PS 18:2_22:6

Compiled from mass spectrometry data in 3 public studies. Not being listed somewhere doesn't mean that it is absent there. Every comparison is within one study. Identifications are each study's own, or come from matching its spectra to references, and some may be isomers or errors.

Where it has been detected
MIA PaCa-2 cells (Homo sapiens) [1 study]
liver (Mus musculus) [1 study]
ear skin (Mus musculus) [1 study]